== Hmt-1 – Heavy metal tolerance factor 1, Drosophila melanogaster ==

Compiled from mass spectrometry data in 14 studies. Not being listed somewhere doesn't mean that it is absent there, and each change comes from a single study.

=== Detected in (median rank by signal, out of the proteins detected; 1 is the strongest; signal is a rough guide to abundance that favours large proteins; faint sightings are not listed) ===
- prepupa  #760 of 6900 (1 study)
- midgut  #610 of 2400 (1 study)
- larva  #1700 of 5100 (2 studies, 780 to 2600)
- testis  #2200 of 5700 (1 study)
- S2R+ cells  #1900 of 4200 (1 study)
- head  #2400 of 5300 (3 studies, 2100 to 2500)
- whole body  #1900 of 3100 (3 studies, 910 to 2000)

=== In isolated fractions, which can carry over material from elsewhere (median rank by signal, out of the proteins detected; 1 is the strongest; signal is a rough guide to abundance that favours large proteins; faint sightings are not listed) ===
- S2 cells, lipid droplets  #490 of 4100 (1 study)
- Kc167 cells, nucleus  #620 of 3600 (1 study)

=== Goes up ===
- POLγ exonuclease-deficient mtDNA mutator vs tamas wild-type control [fat body of third instar Drosophila melanogaster larvae]: 1.6x (n=4)

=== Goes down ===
- P. entomophila infection (16 h) vs uninfected [dissected guts of adult male Drosophila melanogaster]: 1.5x (n=5)
- P. entomophila infection (16 h) vs uninfected [dissected guts of adult female Drosophila melanogaster]: 1.7x (n=5)
- salm knockdown vs wild type [indirect flight muscles of adult Drosophila melanogaster]: 1.7x (n=2)

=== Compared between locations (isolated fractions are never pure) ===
- jump muscle vs flight muscle [Drosophila melanogaster]: 2.2x lower (n=2)